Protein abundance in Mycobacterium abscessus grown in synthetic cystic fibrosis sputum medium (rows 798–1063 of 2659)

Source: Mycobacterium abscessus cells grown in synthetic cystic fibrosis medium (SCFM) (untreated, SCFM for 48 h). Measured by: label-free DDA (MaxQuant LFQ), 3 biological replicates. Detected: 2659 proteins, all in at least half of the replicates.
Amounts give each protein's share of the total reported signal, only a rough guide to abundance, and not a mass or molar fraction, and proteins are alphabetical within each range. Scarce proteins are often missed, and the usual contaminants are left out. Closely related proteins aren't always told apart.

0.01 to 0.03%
gene	protein
argB	Acetylglutamate kinase
argD	Acetylornithine aminotransferase
coaE	Dephospho-CoA kinase
cysS	Cysteine--tRNA ligase
dapB	4-hydroxy-tetrahydrodipicolinate reductase
def	Peptide deformylase
der	GTPase Der
dnaX	DNA polymerase III subunit gamma/tau
dxr	1-deoxy-D-xylulose 5-phosphate reductoisomerase
era	GTPase Era
ftsY	Signal recognition particle receptor FtsY
gcvH	Glycine cleavage system H protein
glgC	Glucose-1-phosphate adenylyltransferase
glpK	Glycerol kinase
hemE	Uroporphyrinogen decarboxylase
ispG	4-hydroxy-3-methylbut-2-en-1-yl diphosphate synthase (flavodoxin)
ispH	4-hydroxy-3-methylbut-2-enyl diphosphate reductase
khpA	RNA-binding protein KhpA
leuD	3-isopropylmalate dehydratase small subunit
leuS	Leucine--tRNA ligase
lgt	Phosphatidylglycerol--prolipoprotein diacylglyceryl transferase
lipB	Octanoyltransferase
lysX	Lysylphosphatidylglycerol biosynthesis bifunctional protein LysX
MAB_0020	DUF3566 domain-containing protein
MAB_0027c	Putative S-adenosyl-L-methionine-dependent methyltransferase MAB_0027c
MAB_0034c	non-specific serine/threonine protein kinase
MAB_0091	Putative ferredoxin-dependent glutamate synthase
MAB_0103	Probable monooxygenase EthA
MAB_0106c	Alanine racemase N-terminal domain-containing protein
MAB_0109c	Putative copper resistance protein, CopC family
MAB_0110c	Conserved hypothetical membrane protein
MAB_0133	Probable phosphoglycerate mutase
MAB_0165	Putative acyltransferase
MAB_0166	Putative acyltransferase
MAB_0194	Dihydroxyacetone kinase family protein
MAB_0207c	Probable quinone oxidoreductase
MAB_0222c	Putative DNA-binding protein
MAB_0244	Uncharacterized protein
MAB_0258c	Putative dihydropicolinate reductase
MAB_0259c	Putative short-chain dehydrogenase/reductase
MAB_0265	Glycolipid-binding family protein
MAB_0266c	Probable prephenate dehydrogenase TyrA
MAB_0267	tRNA adenosine deaminase
MAB_0328	Putative acyl-CoA dehydrogenase
MAB_0405c	Secreted protein
MAB_0430	Fido domain-containing protein
MAB_0438c	DUF5343 domain-containing protein
MAB_0523	Hypoxanthine phosphoribosyltransferase
MAB_0572	Uncharacterized tRNA/rRNA methyltransferase MAB_0572
MAB_0578c	Putative trehalose phosphatase
MAB_0587	Probable acetamidase/formamidase
MAB_0604c	Putative CoA-transferase beta subunit
MAB_0608	Probable short-chain dehydrogenase/reductase
MAB_0610	Site-specific recombinase XerC
MAB_0612c	Probable acetyl-CoA acetyltransferase FadA
MAB_0625	Acetaldehyde dehydrogenase 1
MAB_0679c	Probable hydrolase
MAB_0717	Probable dehydrogenase/reductase
MAB_0724c	Putative amidase AmiC
MAB_0730c	Aminomethyltransferase folate-binding domain-containing protein
MAB_0743c	DUF2993 domain-containing protein
MAB_0744	Probable transcriptional regulatory protein
MAB_0760c	CAS/CSE protein involved in chromosome segregation
MAB_0832	Putative transcriptional regulator, TetR family
MAB_0845	Probable fatty-acid-CoA racemase Far
MAB_0899c	Possible ethyl tert-butyl ether degradation protein EthD
MAB_0900c	Putative phenylacetic acid degradation protein PaaN
MAB_0932c	Putative citrate synthase CitA
MAB_0939	Probable polyketide synthase
MAB_0983c	Probable alcohol dehydrogenase, zinc-containing
MAB_0992	Probable arsenate reductase (ArsC)
MAB_1003c	Conserved secreted protein
MAB_1029c	Putative transcriptional regulator, MarR family
MAB_1087	Molybdopterin molybdenumtransferase
MAB_1144c	Probable short-chain dehydrogenase/reductase
MAB_1162c	Efem/EfeO family lipoprotein
MAB_1180c	Transmembrane protein
MAB_1199	threonine ammonia-lyase
MAB_1206	SnoaL-like domain-containing protein
MAB_1229	Transmembrane protein
MAB_1247c	Alkaline shock protein 23
MAB_1332	Probable fatty-acid-CoA ligase FadD
MAB_1369	Probable citrate lyase beta chain
MAB_1375	Probable sugar ABC transporter, ATP-binding protein SugC
MAB_1394c	EcsC family protein
MAB_1399	Probable peptidase
MAB_1408c	Putative short-chain dehydrogenase/reductase
MAB_1416	Putative lipoprotein LprB
MAB_1419c	Putative phosphoglycerate/bisphosphoglycerate mutase
MAB_1478	MPN domain-containing protein
MAB_1485	dITP/XTP pyrophosphatase
MAB_1489	Probable acyl-CoA ligase FadD
MAB_1565c	Alpha-amylase family protein
MAB_1578c	Hypothetical transcriptional regulator, TetR
MAB_1676	Isoprenyl transferase
MAB_1682	Probable NAD-dependent epimerase/dehydratase
MAB_1686	Uncharacterized protein
MAB_1692	Putative polyketide synthase Pks16/acyl-CoA synthetase
MAB_1706c	TPM domain-containing protein
MAB_1812c	Uncharacterized protein
MAB_1851	Probable acyl-CoA dehydrogenase FadE
MAB_1852c	Hypothetical isochorismatase hydrolase
MAB_1869c	Probable zinc-dependent alcohol dehydrogenase AdhE2
MAB_1871	DUF3145 domain-containing protein
MAB_1886	DUF3052 domain-containing protein
MAB_1904	C4-type zinc ribbon domain-containing protein
MAB_1919	AB hydrolase-1 domain-containing protein
MAB_1925	Haemophore haem-binding domain-containing protein
MAB_1968c	Cytochrome bc1 complex cytochrome c subunit
MAB_1984	Probable 1-acylglycerol-3-phosphate O-acyltransferase
MAB_1990	DNA-binding protein
MAB_2010	Purine nucleoside phosphorylase
MAB_2018	Transmembrane protein
MAB_2044	Probable phenylacetic acid degradation-related protein
MAB_2092	Nucleotidyltransferase
MAB_2102	Probable peptidase
MAB_2117	Hypothetical short-chain dehydrogenase/reductase
MAB_2139	NADH-quinone oxidoreductase subunit F
MAB_2140	NADH-quinone oxidoreductase
MAB_2154c	Thioesterase-like superfamily protein
MAB_2161c	Hypothetical low molecular weight antigen Mtb12
MAB_2182c	Hypothetical glycosyl transferase
MAB_2192	Probable dipeptidase PepE
MAB_2203	Pyridoxamine 5-phosphate oxidase putative domain-containing protein
MAB_2207	Possible polyprenol phosphate mannosyl transferase 1 (Ppm1)
MAB_2233c	Conserved hypothetical membrane protein
MAB_2244	Fumarate reductase/succinate dehydrogenase flavoprotein-like FrdA
MAB_2325	Putative short-chain dehydrogenase/reductase
MAB_2340	Ornithine carbamoyltransferase
MAB_2362	SteA-like C-terminal domain-containing protein
MAB_2363	Channel-forming protein
MAB_2365	Hypothetical MutT/nudix family protein
MAB_2367	AAA domain-containing protein
MAB_2406	Putative HTH-type transcriptional regulator
MAB_2419c	PknH-like extracellular domain-containing protein
MAB_2513c	Anti-sigma factor RsbW
MAB_2559c	Peptidyl-prolyl cis-trans isomerase
MAB_2579	Glutathione peroxidase
MAB_2626c	Putative ABC transporter/extracellular ligand-binding receptor
MAB_2629	SnoaL-like domain-containing protein
MAB_2679	PE-PGRS family protein
MAB_2724c	VWFA domain-containing protein
MAB_2725c	DUF58 domain-containing protein
MAB_2729c	Uncharacterized protein
MAB_2737c	Probable enoyl-CoA hydratase/isomerase
MAB_2741	DUF5666 domain-containing protein
MAB_2783c	Nucleotide-binding protein MAB_2783c
MAB_2835	Deazaflavin-dependent nitroreductase family protein
MAB_2847c	p-aminobenzoate N-oxygenase AurF
MAB_2874	Probable peptidyl-prolyl cis-trans isomerase
MAB_2878c	Solute-binding protein family 5 domain-containing protein
MAB_2897c	HIT domain-containing protein
MAB_2973c	Putative methyltransferase
MAB_2994	Trk system potassium uptake protein CeoB
MAB_3002c	DUF3710 domain-containing protein
MAB_3005c	dUTPase
MAB_3040c	Probable acyl-CoA dehydrogenase
MAB_3082	S-adenosyl-L-methionine-dependent methyltransferase
MAB_3086	Lipid/polyisoprenoid-binding YceI-like domain-containing protein
MAB_3090c	Dihydrofolate reductase
MAB_3103c	Putative short chain dehydrogenase/reductase
MAB_3110	Probable iron dependent transcriptional repressor FeoA
MAB_3122	Putative acyl-CoA dehydrogenase
MAB_3143c	uroporphyrinogen-III C-methyltransferase
MAB_3231	Thioesterase domain-containing protein
MAB_3245	Luciferase-like domain-containing protein
MAB_3261c	Probable lipoprotein LpqH
MAB_3270c	Probable lipase/esterase LipN
MAB_3272c	Probable cutinase Cut1
MAB_3312	Putative transcriptional regulator, TetR family
MAB_3322c	Acetolactate synthase small subunit
MAB_3323c	Acetolactate synthase
MAB_3385	HTH cro/C1-type domain-containing protein
MAB_3389c	Cytochrome c oxidase subunit 1
MAB_3408c	Maleylpyruvate isomerase family mycothiol-dependent enzyme
MAB_3442	STAS/SEC14 domain-containing protein
MAB_3447c	Putative lipase/esterase
MAB_3451c	UPF0145 protein MAB_3451c
MAB_3461c	Nitroreductase
MAB_3474c	Cell division protein FtsX
MAB_3479c	Putative regulatory protein, IclR family
MAB_3514c	Possible transmembrane cation transporter
MAB_3533c	Putative cobyrinic acid a,c-diamide synthase
MAB_3542c	Putative zinc-finger domain-containing protein
MAB_3600c	Putative cation transporter
MAB_3601c	mannose-6-phosphate isomerase
MAB_3639	Putative luciferase-like protein
MAB_3660	Purine nucleoside phosphorylase
MAB_3661	Probable phosphomannomutase PmmB
MAB_3674	Probable succinate dehydrogenase, hydrophobic membrane anchor protein SdhD
MAB_3710	Possible multi-functional enzyme with acyl-CoA-reductase activity AcrA1
MAB_3739c	Alanine racemase
MAB_3748	Putative luciferase-like oxidoreductase
MAB_3753c	ESAT-6-like protein
MAB_3835c	Probable coenzyme PQQ synthesis protein E PqqE
MAB_3844c	Putative short-chain dehydrogenase/reductase
MAB_3856c	Putative lipoprotein LprB
MAB_3860c	Probable acyl-CoA dehydrogenase FadE
MAB_3904	UspA domain-containing protein
MAB_3928c	Probable polyprenyl-diphosphate synthase GrcC1
MAB_3939	Deazaflavin-dependent nitroreductase family protein
MAB_3941c	Quercetin 2,3-dioxygenase
MAB_3948	VOC domain-containing protein
MAB_3980	Peptidase
MAB_3991c	Possible Uroporphyrin-III C-methyltransferase
MAB_4010c	Diacylglycerol kinase catalytic domain protein
MAB_4084c	Possible transcriptional regulator
MAB_4096c	Acyl-ACP thioesterase
MAB_4117c	Putative membrane protein, MmpS family
MAB_4166c	Putative luciferase-like protein
MAB_4168	Lipid-transfer protein
MAB_4257c	Fructose-bisphosphate aldolase
MAB_4281c	ATPase
MAB_4284c	Collagen-like protein
MAB_4292	Putative transcriptional regulator, LuxR family
MAB_4390	Putative ABC transporter, periplasmic substrate-binding
MAB_4408c	Putative alkylhydroperoxidase C
MAB_4417c	Probable aminotransferase
MAB_4430c	Putative oxidoreductase
MAB_4436c	DinB family protein
MAB_4438	Serine aminopeptidase S33 domain-containing protein
MAB_4470c	F5/8 type C domain-containing protein
MAB_4508	Putative membrane protein, MmpL
MAB_4537c	LppS family protein
MAB_4547	Probable aldehyde dehydrogenase
MAB_4559	Putative long-chain-fatty-acid CoA ligase
MAB_4603c	Probable oxidoreductase
MAB_4619	Citrate synthase
MAB_4738c	Putative amidohydrolase
MAB_4790	Possible oxidoreductase
MAB_4877c	Uncharacterized protein
MAB_4922	Putative short-chain dehydrogenase/reductase
MAB_4927	DUF4393 domain-containing protein
MAB_4937	Integral membrane protein MviN
MAB_4948c	Acetyltransferase
map	Methionine aminopeptidase
mraZ	Transcriptional regulator MraZ
mshC	L-cysteine:1D-myo-inositol 2-amino-2-deoxy-alpha-D-glucopyranoside ligase
nadA	Quinolinate synthase
nrdR	Transcriptional repressor NrdR
pdxH	Pyridoxine/pyridoxamine 5-phosphate oxidase
pdxT	Pyridoxal 5'-phosphate synthase subunit PdxT
pheS	Phenylalanine--tRNA ligase alpha subunit
poxB	Pyruvate dehydrogenase [ubiquinone]
prfA	Peptide chain release factor 1
proC	Pyrroline-5-carboxylate reductase
psd	Phosphatidylserine decarboxylase proenzyme
pup	Prokaryotic ubiquitin-like protein Pup
purC	Phosphoribosylaminoimidazole-succinocarboxamide synthase
purK	N5-carboxyaminoimidazole ribonucleotide synthase
purT	Formate-dependent phosphoribosylglycinamide formyltransferase
pyrC	Dihydroorotase
pyrH	Uridylate kinase
ribH	6,7-dimethyl-8-ribityllumazine synthase
rimM	Ribosome maturation factor RimM
rpe	Ribulose-phosphate 3-epimerase
rpmG2	Large ribosomal subunit protein bL33B
ruvA	Holliday junction branch migration complex subunit RuvA
secD	Protein translocase subunit SecD
secE	Protein translocase subunit SecE
secY	Protein translocase subunit SecY
smpB	SsrA-binding protein
tatA	Sec-independent protein translocase protein TatA
thiC	Phosphomethylpyrimidine synthase
thrB	Homoserine kinase
trpE	Anthranilate synthase component 1